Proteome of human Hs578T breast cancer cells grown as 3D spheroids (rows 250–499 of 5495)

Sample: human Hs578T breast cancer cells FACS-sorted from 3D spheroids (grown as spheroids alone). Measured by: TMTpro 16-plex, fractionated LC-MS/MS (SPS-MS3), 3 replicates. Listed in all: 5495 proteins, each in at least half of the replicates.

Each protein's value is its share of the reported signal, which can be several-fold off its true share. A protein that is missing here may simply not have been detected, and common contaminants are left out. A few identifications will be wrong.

symbol	protein_id	protein	amount (%)
EIF5A	P63241	Eukaryotic translation initiation factor 5A-1	0.069
CAPG	P40121	Macrophage-capping protein	0.069
RPL15	P61313	Large ribosomal subunit protein eL15	0.069
CACYBP	Q9HB71	Calcyclin-binding protein	0.068
MYOF	Q9NZM1	Myoferlin	0.068
YWHAZ	P63104	14-3-3 protein zeta/delta	0.068
TUBB2A	Q13885	Tubulin beta-2A chain	0.068
ENAH	Q8N8S7	Protein enabled homolog	0.068
MDH2	P40926	Malate dehydrogenase, mitochondrial	0.068
EFTUD2	Q15029	116 kDa U5 small nuclear ribonucleoprotein component	0.068
DCTN1	Q14203	Dynactin subunit 1	0.068
SRRM2	Q9UQ35	Serine/arginine repetitive matrix protein 2	0.068
PGD	P52209	6-phosphogluconate dehydrogenase, decarboxylating	0.067
QARS1	P47897	Glutamine--tRNA ligase	0.067
P4HA1	P13674	Prolyl 4-hydroxylase subunit alpha-1	0.067
CDC37	Q16543	Hsp90 co-chaperone Cdc37	0.067
SMC4	Q9NTJ3	Structural maintenance of chromosomes protein 4	0.067
CRMP1	Q14194	Dihydropyrimidinase-related protein 1	0.067
AP2B1	P63010	AP-2 complex subunit beta	0.067
SUPT6H	Q7KZ85	Transcription elongation factor SPT6	0.067
RPL17	P18621	Large ribosomal subunit protein uL22	0.067
CCT6A	P40227	T-complex protein 1 subunit zeta	0.067
RAD50	Q92878	DNA repair protein RAD50	0.067
EEF1A1	P68104	Elongation factor 1-alpha 1	0.066
COPG1	Q9Y678	Coatomer subunit gamma-1	0.066
MCM4	P33991	DNA replication licensing factor MCM4	0.066
HNRNPH1	P31943	Heterogeneous nuclear ribonucleoprotein H	0.066
ATIC	P31939	Bifunctional purine biosynthesis protein ATIC	0.066
TCP1	P17987	T-complex protein 1 subunit alpha	0.065
COPA	P53621	Coatomer subunit alpha	0.065
THRAP3	Q9Y2W1	Thyroid hormone receptor-associated protein 3	0.065
XPO1	O14980	Exportin-1	0.065
KTN1	Q86UP2	Kinectin	0.065
AKAP9	Q99996	A-kinase anchor protein 9	0.065
AMPD2	Q01433	AMP deaminase 2	0.065
MYO1C	O00159	Unconventional myosin-Ic	0.064
PLOD2	O00469	Procollagen-lysine,2-oxoglutarate 5-dioxygenase 2	0.064
PDIA6	Q15084	Protein disulfide-isomerase A6	0.064
PALLD	Q8WX93	Palladin	0.063
HNRNPDL	O14979	Heterogeneous nuclear ribonucleoprotein D-like	0.063
HARS1	P12081	Histidine--tRNA ligase, cytoplasmic	0.063
CKAP5	Q14008	Cytoskeleton-associated protein 5	0.063
GOLGB1	Q14789	Golgin subfamily B member 1	0.063
MAPRE1	Q15691	Microtubule-associated protein RP/EB family member 1	0.062
SMC3	Q9UQE7	Structural maintenance of chromosomes protein 3	0.062
PA2G4	Q9UQ80	Proliferation-associated protein 2G4	0.062
SNRPA	P09012	U1 small nuclear ribonucleoprotein A	0.062
CAPZB	P47756	F-actin-capping protein subunit beta	0.062
MYL12B	O14950	Myosin regulatory light chain 12B	0.062
RARS1	P54136	Arginine--tRNA ligase, cytoplasmic	0.061
ST13	P50502	Hsc70-interacting protein	0.061
P3H1	Q32P28	Prolyl 3-hydroxylase 1	0.061
ACOT7	O00154	Cytosolic acyl coenzyme A thioester hydrolase	0.061
P4HA2	O15460	Prolyl 4-hydroxylase subunit alpha-2	0.061
ILF2	Q12905	Interleukin enhancer-binding factor 2	0.061
PLOD3	O60568	Multifunctional procollagen lysine hydroxylase and glycosyltransferase LH3	0.06
TJP1	Q07157	Tight junction protein 1	0.06
MCM6	Q14566	DNA replication licensing factor MCM6	0.06
COPB1	P53618	Coatomer subunit beta	0.06
ACTR2	P61160	Actin-related protein 2	0.06
SSRP1	Q08945	FACT complex subunit SSRP1	0.06
LUZP1	Q86V48	Leucine zipper protein 1	0.059
DYNC1LI1	Q9Y6G9	Cytoplasmic dynein 1 light intermediate chain 1	0.059
TUBB6	Q9BUF5	Tubulin beta-6 chain	0.059
PRDX6	P30041	Peroxiredoxin-6	0.059
SRM	P19623	Spermidine synthase	0.059
CSE1L	P55060	Exportin-2	0.059
RRM2	P31350	Ribonucleoside-diphosphate reductase subunit M2	0.059
PARP1	P09874	Poly [ADP-ribose] polymerase 1	0.059
TXNL1	O43396	Thioredoxin-like protein 1	0.059
FERMT2	Q96AC1	Fermitin family homolog 2	0.059
EHD1	Q9H4M9	EH domain-containing protein 1	0.058
ARF4	P18085	ADP-ribosylation factor 4	0.058
RUVBL2	Q9Y230	RuvB-like 2	0.058
CLIP1	P30622	CAP-Gly domain-containing linker protein 1	0.058
RACK1	P63244	Small ribosomal subunit protein RACK1	0.058
CHD4	Q14839	Chromodomain-helicase-DNA-binding protein 4	0.058
PPP2R1A	P30153	Serine/threonine-protein phosphatase 2A 65 kDa regulatory subunit A alpha isoform	0.057
ERP29	P30040	Endoplasmic reticulum resident protein 29	0.057
TXNRD1	Q16881	Thioredoxin reductase 1, cytoplasmic	0.057
GBE1	Q04446	1,4-alpha-glucan-branching enzyme	0.057
LMNB1	P20700	Lamin-B1	0.057
ELAVL1	Q15717	ELAV-like protein 1	0.057
PYGL	P06737	Glycogen phosphorylase, liver form	0.057
CTNNA1	P35221	Catenin alpha-1	0.057
KARS1	Q15046	Lysine--tRNA ligase	0.056
WDR1	O75083	WD repeat-containing protein 1	0.056
VAT1	Q99536	Synaptic vesicle membrane protein VAT-1 homolog	0.056
EIF4H	Q15056	Eukaryotic translation initiation factor 4H	0.056
OLA1	Q9NTK5	Obg-like ATPase 1	0.056
G3BP1	Q13283	Ras GTPase-activating protein-binding protein 1	0.055
MAPRE2	Q15555	Microtubule-associated protein RP/EB family member 2	0.055
GCN1	Q92616	Stalled ribosome sensor GCN1	0.055
EIF3I	Q13347	Eukaryotic translation initiation factor 3 subunit I	0.055
HNRNPUL1	Q9BUJ2	Heterogeneous nuclear ribonucleoprotein U-like protein 1	0.055
KPNB1	Q14974	Importin subunit beta-1	0.055
AP2A1	O95782	AP-2 complex subunit alpha-1	0.055
RPS19	P39019	Small ribosomal subunit protein eS19	0.054
PAICS	P22234	Bifunctional phosphoribosylaminoimidazole carboxylase/phosphoribosylaminoimidazole succinocarboxamide synthetase	0.054
GFPT1	Q06210	Glutamine--fructose-6-phosphate aminotransferase [isomerizing] 1	0.054
RPL13	P26373	Large ribosomal subunit protein eL13	0.054
DARS1	P14868	Aspartate--tRNA ligase, cytoplasmic	0.054
YWHAH	Q04917	14-3-3 protein eta	0.054
CTTN	Q14247	Src substrate cortactin	0.054
STRAP	Q9Y3F4	Serine-threonine kinase receptor-associated protein	0.054
ANLN	Q9NQW6	Anillin	0.054
NSF	P46459	Vesicle-fusing ATPase	0.053
FUBP3	Q96I24	Far upstream element-binding protein 3	0.053
SUPT5H	O00267	Transcription elongation factor SPT5	0.053
DHX15	O43143	ATP-dependent RNA helicase DHX15	0.053
RUVBL1	Q9Y265	RuvB-like 1	0.053
PSMD1	Q99460	26S proteasome non-ATPase regulatory subunit 1	0.053
SAE1	Q9UBE0	SUMO-activating enzyme subunit 1	0.053
EIF2S2	P20042	Eukaryotic translation initiation factor 2 subunit 2	0.052
TLN2	Q9Y4G6	Talin-2	0.052
CCAR2	Q8N163	Cell cycle and apoptosis regulator protein 2	0.052
PSMD12	O00232	26S proteasome non-ATPase regulatory subunit 12	0.052
TXLNA	P40222	Alpha-taxilin	0.052
LAP3	P28838	Cytosol aminopeptidase	0.052
SEPTIN7	Q16181	Septin-7	0.052
NOP56	O00567	Nucleolar protein 56	0.052
RPL7A	P62424	Large ribosomal subunit protein eL8	0.052
SEC31A	D6REX3	Protein transport protein Sec31A	0.051
CBR1	P16152	Carbonyl reductase [NADPH] 1	0.051
RPLP0	P05388	Large ribosomal subunit protein uL10	0.051
DIAPH1	O60610	Protein diaphanous homolog 1	0.051
CUL4B	Q13620	Cullin-4B	0.051
PSMC6	P62333	26S proteasome regulatory subunit 10B	0.05
CS	O75390	Citrate synthase, mitochondrial	0.05
SNX3	O60493	Sorting nexin-3	0.05
UBR4	Q5T4S7	E3 ubiquitin-protein ligase UBR4	0.05
C3	P01024	Complement C3	0.05
SERPINB2	P05120	Plasminogen activator inhibitor 2	0.05
RPL35A	P18077	Large ribosomal subunit protein eL33	0.05
LARP7	Q4G0J3	La-related protein 7	0.05
PPP1R13L	Q8WUF5	RelA-associated inhibitor	0.05
PSME3	P61289	Proteasome activator complex subunit 3	0.05
RPL21	P46778	Large ribosomal subunit protein eL21	0.05
UBA2	Q9UBT2	SUMO-activating enzyme subunit 2	0.05
MPRIP	Q6WCQ1	Myosin phosphatase Rho-interacting protein	0.049
CAPN2	P17655	Calpain-2 catalytic subunit	0.049
GOLGA3	Q08378	Golgin subfamily A member 3	0.049
BCLAF1	Q9NYF8	Bcl-2-associated transcription factor 1	0.049
PALM2AKAP2	Q9Y2D5	PALM2-AKAP2 fusion protein	0.049
AHSA1	O95433	Activator of 90 kDa heat shock protein ATPase homolog 1	0.049
UGGT1	Q9NYU2	UDP-glucose:glycoprotein glucosyltransferase 1	0.049
GSTO1	P78417	Glutathione S-transferase omega-1	0.049
DECR1	Q16698	2,4-dienoyl-CoA reductase [(3E)-enoyl-CoA-producing], mitochondrial	0.048
EPS8	Q12929	Epidermal growth factor receptor kinase substrate 8	0.048
CMPK1	P30085	UMP-CMP kinase	0.048
PITPNB	P48739	Phosphatidylinositol transfer protein beta isoform	0.048
ADH5	P11766	Alcohol dehydrogenase class-3	0.048
VASP	P50552	Vasodilator-stimulated phosphoprotein	0.048
RPS4X	P62701	Small ribosomal subunit protein eS4, X isoform	0.048
RPS15A	P62244	Small ribosomal subunit protein uS8	0.048
CDC5L	Q99459	Cell division cycle 5-like protein	0.048
MCM7	P33993	DNA replication licensing factor MCM7	0.048
MCM2	P49736	DNA replication licensing factor MCM2	0.048
SMARCC2	Q8TAQ2	SWI/SNF complex subunit SMARCC2	0.048
SUPT16H	Q9Y5B9	FACT complex subunit SPT16	0.048
CAPN1	P07384	Calpain-1 catalytic subunit	0.048
MSH2	P43246	DNA mismatch repair protein Msh2	0.048
GOT1	P17174	Aspartate aminotransferase, cytoplasmic	0.048
EIF4G2	P78344	Eukaryotic translation initiation factor 4 gamma 2	0.047
MCM5	P33992	DNA replication licensing factor MCM5	0.047
DNMT1	P26358	DNA (cytosine-5)-methyltransferase 1	0.047
RPL9	P32969	Large ribosomal subunit protein uL6	0.047
ARHGAP1	Q07960	Rho GTPase-activating protein 1	0.047
LAMB1	P07942	Laminin subunit beta-1	0.047
YLPM1	P49750	YLP motif-containing protein 1	0.047
USP7	Q93009	Ubiquitin carboxyl-terminal hydrolase 7	0.047
PCNA	P12004	Proliferating cell nuclear antigen	0.047
SH3KBP1	Q96B97	SH3 domain-containing kinase-binding protein 1	0.047
GMPS	P49915	GMP synthase [glutamine-hydrolyzing]	0.047
IPO5	O00410	Importin-5	0.047
EIF3C	Q99613	Eukaryotic translation initiation factor 3 subunit C	0.047
UBA6	A0AVT1	Ubiquitin-like modifier-activating enzyme 6	0.046
HOOK3	Q86VS8	Protein Hook homolog 3	0.046
UBLCP1	Q8WVY7	Ubiquitin-like domain-containing CTD phosphatase 1	0.046
RPS10	P46783	Small ribosomal subunit protein eS10	0.046
EIF3F	O00303	Eukaryotic translation initiation factor 3 subunit F	0.046
TPT1	P13693	Translationally-controlled tumor protein	0.046
SNRNP70	P08621	U1 small nuclear ribonucleoprotein 70 kDa	0.046
DBN1	Q16643	Drebrin	0.046
FHL2	Q14192	Four and a half LIM domains protein 2	0.046
SUGT1	Q9Y2Z0	Protein SGT1 homolog	0.046
PSMA3	P25788	Proteasome subunit alpha type-3	0.046
NAA15	Q9BXJ9	N-alpha-acetyltransferase 15, NatA auxiliary subunit	0.046
TP53BP1	Q12888	TP53-binding protein 1	0.046
PLIN3	O60664	Perilipin-3	0.046
PSME2	Q9UL46	Proteasome activator complex subunit 2	0.046
THOP1	P52888	Thimet oligopeptidase	0.046
FKBP9	O95302	Peptidyl-prolyl cis-trans isomerase FKBP9	0.045
RPL3	P39023	Large ribosomal subunit protein uL3	0.045
TOP2B	Q02880	DNA topoisomerase 2-beta	0.045
HSPE1	P61604	10 kDa heat shock protein, mitochondrial	0.045
ROCK2	O75116	Rho-associated protein kinase 2	0.045
MYL9	P24844	Myosin regulatory light polypeptide 9	0.045
GART	P22102	Trifunctional purine biosynthetic protein adenosine-3	0.045
AHCY	P23526	Adenosylhomocysteinase	0.045
USP15	Q9Y4E8	Ubiquitin carboxyl-terminal hydrolase 15	0.045
TPM4	P67936	Tropomyosin alpha-4 chain	0.045
ACACA	Q13085	Acetyl-CoA carboxylase 1	0.045
DDX1	Q92499	ATP-dependent RNA helicase DDX1	0.045
GSPT1	P15170	Eukaryotic peptide chain release factor GTP-binding subunit ERF3A	0.045
ANP32B	Q92688	Acidic leucine-rich nuclear phosphoprotein 32 family member B	0.045
COPS4	Q9BT78	COP9 signalosome complex subunit 4	0.044
SLC3A2	P08195	Amino acid transporter heavy chain SLC3A2	0.044
HGS	O14964	Hepatocyte growth factor-regulated tyrosine kinase substrate	0.044
COL6A1	P12109	Collagen alpha-1(VI) chain	0.044
FAM114A1	Q8IWE2	Protein NOXP20	0.044
CNOT1	A5YKK6	CCR4-NOT transcription complex subunit 1	0.044
SEPTIN11	Q9NVA2	Septin-11	0.044
RPL24	P83731	Large ribosomal subunit protein eL24	0.044
RBM25	P49756	RNA-binding protein 25	0.044
U2SURP	O15042	U2 snRNP-associated SURP motif-containing protein	0.044
IARS2	Q9NSE4	Isoleucine--tRNA ligase, mitochondrial	0.044
ERC1	Q8IUD2	ELKS/Rab6-interacting/CAST family member 1	0.044
ALDH7A1	P49419	Alpha-aminoadipic semialdehyde dehydrogenase	0.044
FAM50A	Q14320	Protein FAM50A	0.043
HSD17B4	P51659	Peroxisomal multifunctional enzyme type 2	0.043
BAG6	P46379	Large proline-rich protein BAG6	0.043
SRRT	Q9BXP5	Serrate RNA effector molecule homolog	0.043
ADD3	Q9UEY8	Gamma-adducin	0.043
AKR1A1	P14550	Aldo-keto reductase family 1 member A1	0.043
SNX1	Q13596	Sorting nexin-1	0.043
XRN2	Q9H0D6	5'-3' exoribonuclease 2	0.043
CCDC50	Q8IVM0	Coiled-coil domain-containing protein 50	0.043
TFRC	P02786	Transferrin receptor protein 1	0.043
RALY	Q9UKM9	RNA-binding protein Raly	0.043
NUP93	Q8N1F7	Nuclear pore complex protein Nup93	0.042
EIF2A	Q9BY44	Eukaryotic translation initiation factor 2A	0.042
TPX2	Q9ULW0	Targeting protein for Xklp2	0.042
VPS4B	O75351	Vacuolar protein sorting-associated protein 4B	0.042
SHMT2	P34897	Serine hydroxymethyltransferase, mitochondrial	0.042
PSMD3	O43242	26S proteasome non-ATPase regulatory subunit 3	0.042
MCM3	P25205	DNA replication licensing factor MCM3	0.042
ABCF1	Q8NE71	ATP-binding cassette sub-family F member 1	0.042
RPL13A	P40429	Large ribosomal subunit protein uL13	0.042
TUBB	P07437	Tubulin beta chain	0.042
CNN3	Q15417	Calponin-3	0.042
FHL1	Q13642	Four and a half LIM domains protein 1	0.042
MDH1	P40925	Malate dehydrogenase, cytoplasmic	0.042
OAT	P04181	Ornithine aminotransferase, mitochondrial	0.041
ACIN1	Q9UKV3	Apoptotic chromatin condensation inducer in the nucleus	0.041
SYNM	O15061	Synemin	0.041
RBM12	Q9NTZ6	RNA-binding protein 12	0.041
LTA4H	P09960	Leukotriene A-4 hydrolase	0.041
RANGAP1	P46060	Ran GTPase-activating protein 1	0.041
NUP107	P57740	Nuclear pore complex protein Nup107	0.041